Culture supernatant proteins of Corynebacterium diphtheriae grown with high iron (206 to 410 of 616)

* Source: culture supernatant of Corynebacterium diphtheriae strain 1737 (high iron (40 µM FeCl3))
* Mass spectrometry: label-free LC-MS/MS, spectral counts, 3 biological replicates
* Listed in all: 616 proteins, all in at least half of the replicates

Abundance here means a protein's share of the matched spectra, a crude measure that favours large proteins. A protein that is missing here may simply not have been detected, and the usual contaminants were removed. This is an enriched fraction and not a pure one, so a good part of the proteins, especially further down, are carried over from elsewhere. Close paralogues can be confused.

symbol	protein_id	protein	abundance (%)	seen_in
rplJ	Q6NJG6	Large ribosomal subunit protein uL10	0.15	3/3
pat	P61004	Aromatic amino acid aminotransferase	0.15	3/3
rplC	P60453	Large ribosomal subunit protein uL3	0.15	3/3
gnd	Q6NHC5	6-phosphogluconate dehydrogenase, decarboxylating	0.15	3/3
DIP1295	Q6NH51	SufBD_N domain-containing protein	0.14	3/3
DIP0651	Q6NIW5	DUF6815 domain-containing protein	0.14	3/3
DIP0939	Q6NI40	Fructose-1,6-bisphosphatase	0.14	3/3
lysC	Q6NJW6	Aspartokinase	0.14	3/3
nrdE	Q6NFM0	Ribonucleoside-diphosphate reductase	0.14	3/3
DIP0856	Q6NIC1	Putative serine protease	0.14	3/3
DIP0989	Q6NHZ1	Putative hydrolase	0.14	3/3
DIP1960	Q6NFD4	Putative exported protein	0.14	3/3
bipA	Q6NI11	50S ribosomal subunit assembly factor BipA	0.14	3/3
DIP0257	Q6NJY4	Aminotransferase	0.14	3/3
DIP1399	Q6NGV1	DUF3710 domain-containing protein	0.14	3/3
tgt	Q6NJZ0	Queuine tRNA-ribosyltransferase	0.14	3/3
glf	Q6NER4	UDP-galactopyranose mutase	0.13	3/3
DIP1294	Q6NH52	SUF system FeS cluster assembly SufBD core domain-containing protein	0.13	3/3
DIP1378	P62034	Probable transcriptional regulatory protein DIP1378	0.13	3/3
rpsM	Q6NJ66	Small ribosomal subunit protein uS13	0.13	3/3
DIP1341	Q6NH06	Putative metallopeptidase	0.13	3/3
argH	Q6NHG4	Argininosuccinate lyase	0.13	3/3
rplS	Q6NGI8	Large ribosomal subunit protein bL19	0.13	3/3
DIP1494	Q6NGL7	Putative glutathione reductase	0.13	3/3
DIP1155	Q6NHI2	Putative stress related protein	0.13	3/3
purD	Q6NFF9	Phosphoribosylamine--glycine ligase	0.13	3/3
DIP0450	Q6NJF3	Putative secreted protein	0.13	3/3
bioB1	Q6NKC7	Biotin synthase 1	0.13	3/3
DIP0118	Q6NKB5	Putative dehydrogenase	0.13	3/3
glmM	Q6NJ50	Phosphoglucosamine mutase	0.13	3/3
gbsA	Q6NER7	Betaine aldehyde dehydrogenase	0.13	3/3
purM	Q6NFH2	Phosphoribosylformylglycinamidine cyclo-ligase	0.13	3/3
lpd	Q6NJN0	Dihydrolipoyl dehydrogenase	0.13	3/3
rplY	Q6NI77	Large ribosomal subunit protein bL25	0.13	3/3
DIP1614	Q6NGB3	Rv2175c_C domain-containing protein	0.13	3/3
upp	Q6NIX4	Uracil phosphoribosyltransferase	0.13	3/3
eno	Q6NI61	Enolase	0.13	3/3
hpf	Q6NIR9	Ribosome hibernation promoting factor	0.12	3/3
rplU	Q6NFV5	Large ribosomal subunit protein bL21	0.12	3/3
dnaN	Q6NKL6	Beta sliding clamp	0.12	3/3
rplN	Q6NJC2	Large ribosomal subunit protein uL14	0.12	3/3
hisD	P60858	Histidinol dehydrogenase	0.12	3/3
DIP0429	Q6NJH2	Putative polyprenyl diphosphate synthase component	0.12	3/3
pdxS	P60800	Pyridoxal 5'-phosphate synthase subunit PdxS	0.12	3/3
ilvA	Q3V7T6	L-threonine dehydratase	0.12	3/3
rpmC	Q6NJC7	Large ribosomal subunit protein uL29	0.12	3/3
DIP2339	Q6NED6	Putative major secreted protein	0.12	3/3
arsC	Q6NI14	Arsenate reductase	0.12	3/3
DIP0689	Q6NIS7	Mannose-6-phosphate isomerase	0.12	3/3
DIP1933	Q6NFF8	HIT family protein	0.12	3/3
tyrS	Q6NHG2	Tyrosine--tRNA ligase	0.12	3/3
DIP0303	Q6NJU0	Putative transcription regulator	0.12	3/3
gpsA	P61738	Glycerol-3-phosphate dehydrogenase [NAD(P)+]	0.11	3/3
DIP1293	Q6NH53	Putative ABC transport system, ATP-binding subunit	0.11	3/3
DIP0881	Q6NI96	Secreted protein	0.11	3/3
rplM	Q6NJ52	Large ribosomal subunit protein uL13	0.11	3/3
DIP1925	Q6NFG6	Glutathione peroxidase	0.11	3/3
DIP1009	Q6NHX1	Uncharacterized protein	0.11	3/3
gmk	P60550	Guanylate kinase	0.11	3/3
glgB	Q6NHR6	1,4-alpha-glucan branching enzyme GlgB	0.11	3/3
DIP0149	Q6NK88	Uncharacterized protein	0.11	3/3
DIP1411	Q6NGT9	Putative transferase	0.11	3/3
DIP0411	Q6NJJ0	Putative electron transport related protein	0.11	3/3
DIP0679	Q6NIT7	TIGR03089 family protein	0.11	3/3
cysS	Q6NFC3	Cysteine--tRNA ligase	0.11	3/3
pdxY	Q6NG19	Pyridoxal kinase PdxY	0.11	3/3
DIP0788	Q6NII7	Putative oxidoreductase	0.11	3/3
DIP0225	Q6NK12	Putative secreted polysaccharide deacetylase	0.11	3/3
nusA	Q6NGN0	Transcription termination/antitermination protein NusA	0.11	3/3
rsfS	Q6NFW2	Ribosomal silencing factor RsfS	0.11	3/3
rpsR	Q6NIC9	Small ribosomal subunit protein bS18	0.11	3/3
DIP0350	Q6NJP6	Putative secreted protease	0.11	3/3
mshC	Q6NH81	L-cysteine:1D-myo-inositol 2-amino-2-deoxy-alpha-D-glucopyranoside ligase	0.11	3/3
DIP0274	Q6NJW9	Putative mutase	0.11	3/3
efp	Q6NH07	Elongation factor P	0.11	3/3
glpD	Q6NEN5	Putative glycerol-3-phosphate dehydrogenase	0.11	3/3
DIP1999	Q6NF95	Dihydropteroate synthase	0.11	3/3
DIP1043	Q6NHT8	YrdC-like domain-containing protein	0.11	3/3
bcp	Q6NFP4	Bacterioferritin comigratory protein	0.11	3/3
fdxA	Q6NI07	Ferredoxin	0.11	3/3
dapA	Q6NGP4	4-hydroxy-tetrahydrodipicolinate synthase	0.11	3/3
DIP0515	Q6NJ97	Putative transport system secreted protein	0.099	3/3
DIP0648	Q6NIW8	Uncharacterized protein	0.099	3/3
grpE	Q6NEZ0	Protein GrpE	0.099	3/3
carA	Q6NH15	Carbamoyl phosphate synthase small chain	0.099	3/3
DIP1402	Q6NGU8	DUF4193 domain-containing protein	0.099	3/3
DIP1116	Q6NHM0	Putative exported esterase/hydrolase	0.099	3/3
rplI	Q6NEI5	Large ribosomal subunit protein bL9	0.099	3/3
pheS	Q6NHH2	Phenylalanine--tRNA ligase alpha subunit	0.099	3/3
DIP0736	Q6NIN2	Putative protease	0.099	3/3
DIP0496	Q6NJB3	Putative molybdate binding protein (Partial)	0.099	3/3
DIP1586	Q6NGE0	Putative secreted protein	0.099	3/3
guaB	Q6NJ33	Inosine-5'-monophosphate dehydrogenase	0.099	3/3
nusG	Q6NJH0	Transcription termination/antitermination protein NusG	0.099	3/3
DIP0324	Q6NJR9	Putative secreted protein	0.099	3/3
DIP1445	Q6NGR3	DUF349 domain-containing protein	0.099	3/3
DIP0919	Q6NI59	Septum formation initiator family protein	0.099	3/3
DIP0659	Q6NIV7	Putative membrane protein	0.099	3/3
DIP1469	Q6NGN9	Putative nucleoside hydrolase	0.099	3/3
DIP0466	Q6NJD9	Uncharacterized protein	0.099	3/3
DIP1651	Q6NG79	SMI1_KNR4 domain-containing protein	0.099	3/3
gatC	Q6NHQ2	Aspartyl/glutamyl-tRNA(Asn/Gln) amidotransferase subunit C	0.099	3/3
DIP0991	Q6NHY9	Putative glycosyltransferase	0.098	3/3
DIP0278	Q6NJW5	Putative surface-anchored membrane protein	0.092	3/3
DIP2336	Q6NED9	Phosphoenolpyruvate--glycerone phosphotransferase	0.092	3/3
ilvD	Q6NHN6	Dihydroxy-acid dehydratase	0.092	3/3
argF	Q6NHG6	Ornithine carbamoyltransferase	0.092	3/3
secA1	Q6NIR8	Protein translocase subunit SecA 1	0.092	3/3
dapE	Q6NHZ8	Succinyl-diaminopimelate desuccinylase	0.092	3/3
sseA	Q6NIW6	Sulfurtransferase	0.092	3/3
engA	Q6NHE1	GTPase Der	0.092	3/3
DIP1409	Q6NGU1	DUF3039 domain-containing protein	0.092	3/3
DIP1984	Q6NFB0	Septicolysin	0.092	3/3
ettA	Q6NFT3	Energy-dependent translational throttle protein EttA	0.092	3/3
ychF	Q6NI31	Ribosome-binding ATPase YchF	0.092	3/3
pyrC	Q6NH14	Dihydroorotase	0.085	3/3
folD	Q6NIZ6	Bifunctional protein FolD	0.085	3/3
DIP1094	Q6NHN8	Conserved hypothetical exported protein	0.085	3/3
DIP2319	Q6NEF6	Superoxide dismutase	0.085	3/3
DIP1086	Q6NHP5	Putative iron transport system exported solute-binding component	0.085	3/3
DIP0854	Q6NIC3	Putative two component system response regulator	0.085	3/3
DIP1664	Q6NG66	Nudix hydrolase domain-containing protein	0.085	3/3
DIP0103	Q6NKC9	Antitoxin	0.085	3/3
DIP0902	Q6NI76	Putative hydrolase	0.085	3/3
rpmA	Q6NFV6	Large ribosomal subunit protein bL27	0.085	3/3
DIP0826	Q6NIF1	Putative sulfite synthesis related protein	0.085	3/3
DIP0518	Q6NJ94	Putative regulatory protein sugar kinase	0.085	3/3
DIP0784	Q6NIJ1	Phosphoserine transaminase	0.085	3/3
DIP0719	Q6NIP9	DUF3107 domain-containing protein	0.085	3/3
rpmF	Q6NIC4	Large ribosomal subunit protein bL32	0.085	3/3
DIP2208	Q6NEQ9	Type I-E CRISPR-associated protein Cas5/CasD	0.085	3/3
ilvE	Q6NG91	Branched-chain-amino-acid aminotransferase	0.085	3/3
mmdA	Q6NIM8	Methylmalonyl-CoA decarboxylase, alpha-subunit	0.085	3/3
DIP0729	Q6NIN9	Hydrolase	0.084	2/3
ispG	Q6NGL3	4-hydroxy-3-methylbut-2-en-1-yl diphosphate synthase (flavodoxin)	0.078	3/3
DIP1615	Q6NGB2	Non-specific serine/threonine protein kinase	0.078	3/3
DIP1710	Q6NG23	Putative ferric uptake regulatory protein	0.078	3/3
hemB	Q6NJJ8	Delta-aminolevulinic acid dehydratase	0.078	3/3
prfA	Q6NHU0	Peptide chain release factor 1	0.078	3/3
DIP0383	Q6NJL7	DUF2505 domain-containing protein	0.078	3/3
gatA	Q6NHQ1	Glutamyl-tRNA(Gln) amidotransferase subunit A	0.078	3/3
dut	P61907	Deoxyuridine 5'-triphosphate nucleotidohydrolase	0.078	3/3
DIP1389	Q6NGW1	Putative secreted protein	0.078	3/3
DIP0379	Q6NJL9	Pyruvate formate-lyase-activating enzyme	0.078	3/3
parA	Q6NE99	Putative chromosome partitioning protein	0.078	3/3
DIP0578	Q6NJ35	Anti-sigma-D factor RsdA sigma factor binding region domain-containing protein	0.078	3/3
DIP1112	Q6NHM4	Putative hydrolase, FAA-family	0.078	3/3
DIP0935	Q6NI44	Putative phosphinothricin N-acetyltransferase	0.078	3/3
purE	Q6NIV2	N5-carboxyaminoimidazole ribonucleotide mutase	0.078	3/3
rpoZ	P60333	DNA-directed RNA polymerase subunit omega	0.078	3/3
murA	Q6NFK1	UDP-N-acetylglucosamine 1-carboxyvinyltransferase	0.078	3/3
DIP2014	Q6NF80	Putative membrane-anchored protein	0.078	3/3
csd	Q6NH54	Cysteine desulfurase	0.078	3/3
DIP1549	Q6NGG8	Uncharacterized protein	0.078	3/3
ddl	Q6NHK6	D-alanine--D-alanine ligase	0.078	3/3
DIP1952	Q6NFE1	Putative pyruvate dehydrogenase	0.078	3/3
DIP2062	Q6NF39	Putative surface anchored protein	0.078	3/3
DIP0786	Q6NII9	Peptidyl-prolyl cis-trans isomerase	0.077	3/3
DIP1974	Q6NFC0	Putative CarD-like transcriptional factor	0.077	3/3
ftsI	Q6NGC2	Putative penicillin-binding (Cell division related) protein	0.071	3/3
DIP0822	Q6NIF5	Putative cobalamin synthesis related protein	0.071	2/3
DIP1032	Q6NHU8	Putative oxididoreductase subunit	0.071	3/3
DIP2056	Q6NF45	Putative ferredoxin/ferredoxin-NADP reductase	0.071	3/3
DIP0427	Q6NJH4	Putative lactate dehydrogenase	0.071	3/3
DIP2189	Q6NES8	Putative polyketide synthase	0.071	3/3
DIP0793	Q6NII2	Putative secreted protein	0.071	3/3
DIP1680	Q6NG53	GTP cyclohydrolase 1 type 2 homolog	0.071	3/3
DIP2192	Q6NES5	Putative exported protein	0.071	3/3
DIP1936	Q6NFF5	Putative two component system response regulator protein	0.071	3/3
DIP0654	Q6NIW2	Nucleoside triphosphate pyrophosphatase	0.071	3/3
galE	P33119	UDP-glucose 4-epimerase	0.071	3/3
DIP2265	Q6NEK8	Coil containing protein	0.071	3/3
tpx	Q6NGY6	Thiol peroxidase	0.071	3/3
DIP2312	Q6NEG2	Type I restriction enzyme endonuclease subunit	0.07	3/3
ssb1	Q6NEI4	Single-stranded DNA-binding protein	0.07	3/3
DIP2057	Q6NF44	Putative phosphoribosylglycinamide formyltransferase	0.07	3/3
DIP0150	Q6NK87	VOC domain-containing protein	0.064	3/3
murD	Q6NGC6	UDP-N-acetylmuramoylalanine--D-glutamate ligase	0.064	3/3
DIP1915	Q6NFH6	Ferric nitrobindin-like protein	0.064	3/3
glk	Q6NGA8	Glucose kinase	0.064	3/3
DIP1090	Q6NHP2	Putative aldo/keto-reductase family protein	0.064	3/3
uvrB	Q6NHI3	UvrABC system protein B	0.064	3/3
ftsY	Q6NGH9	Signal recognition particle receptor FtsY	0.064	3/3
DIP1918	Q6NFH3	DUF3073 domain-containing protein	0.064	3/3
DIP0733	Q6NIN5	UPF0182 protein DIP0733	0.064	3/3
metK	P61945	S-adenosylmethionine synthase	0.064	3/3
rplT	Q6NHH5	Large ribosomal subunit protein bL20	0.064	3/3
DIP1888	Q6NFK0	Corrinoid adenosyltransferase	0.064	3/3
hisG	P60803	ATP phosphoribosyltransferase	0.064	3/3
pfkA	Q6NHP3	ATP-dependent 6-phosphofructokinase	0.064	3/3
greA	Q6NI53	Transcription elongation factor GreA	0.064	3/3
DIP1570	Q6NGF5	Putative secreted protein	0.064	3/3
ldh	P62050	L-lactate dehydrogenase	0.064	3/3
DIP0885	Q6NI92	Putative hydrolase	0.063	3/3
orn	P61650	Oligoribonuclease	0.063	3/3
DIP1785	Q6NFV1	Mur ligase family protein	0.063	3/3
DIP1313	Q6NH32	Nucleotide-binding protein DIP1313	0.063	3/3
DIP1114	Q6NHM2	Isochorismate synthase	0.063	3/3
clpP2	Q6NFU4	ATP-dependent Clp protease proteolytic subunit 2	0.063	3/3
DIP0630	Q6NIY6	Putative methionine biosynthesis-related protein	0.057	3/3
asnB	Q6NG97	Putative asparagine synthetase	0.057	3/3
infA	P61685	Translation initiation factor IF-1	0.057	3/3
ribF	Q6NGN8	Riboflavin biosynthesis protein	0.057	3/3
DIP2267	Q6NEK6	Putative two component system response regulator protein	0.057	3/3
leuB	Q6NHM7	3-isopropylmalate dehydrogenase	0.057	3/3